Title: Calponin-homology (CH) domain-containing protein (CHLRE_17g704300v5), Chlamydomonas reinhardtii

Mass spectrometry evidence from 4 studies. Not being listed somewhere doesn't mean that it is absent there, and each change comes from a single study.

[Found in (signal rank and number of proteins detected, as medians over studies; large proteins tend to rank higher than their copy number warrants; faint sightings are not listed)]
• cultured cells; rank 3500 of 8300 (2 studies, 2900 to 4100)

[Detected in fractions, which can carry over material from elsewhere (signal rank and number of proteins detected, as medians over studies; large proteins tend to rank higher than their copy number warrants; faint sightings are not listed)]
• cultured cells, cilia; rank 48 of 820 (1 study)
• cilia; rank 100 of 1100 (1 study)